## TMEM19 Ras-related protein Rab-21, Sus scrofa

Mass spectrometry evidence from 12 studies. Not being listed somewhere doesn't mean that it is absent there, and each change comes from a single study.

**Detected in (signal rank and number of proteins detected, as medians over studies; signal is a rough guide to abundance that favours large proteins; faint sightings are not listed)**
* caudate nucleus; rank 860 of 5100 (1 study)
* IPEC-J2 cells (Sus scrofa with Salmonella enterica); rank 650 of 2100 (1 study)
* IPEC-J2 cells; rank 860 of 2000 (1 study)
* cerebral cortex; rank 1300 of 4600 (1 study)
* jejunum; rank 720 of 1300 (1 study)
* jejunum (Sus scrofa domesticus with Porcine epidemic diarrhea virus); rank 730 of 1300 (1 study)
* lung; rank 1500 of 4600 (1 study)
* breast; rank 1100 of 2200 (1 study)
* glomerulus; rank 920 of 1400 (1 study)
* endometrium; rank 2000 of 5100 (1 study)
* liver; rank 2300 of 5600 (1 study)
* kidney; rank 1800 of 3300 (1 study)
* heart; rank 1500 of 2400 (1 study)
* stomach pylorus; rank 1700 of 3000 (1 study)
* ileum; rank 2100 of 3300 (1 study)

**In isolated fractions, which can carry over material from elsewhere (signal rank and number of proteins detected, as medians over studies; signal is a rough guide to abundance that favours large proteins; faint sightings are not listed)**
* breast, decellularized extracellular matrix; rank 130 of 1300 (1 study)
* gastric parietal cells, tubulovesicles; rank 390 of 2400 (1 study)
* gastric parietal cells, stimulation-associated vesicles; rank 570 of 2400 (1 study)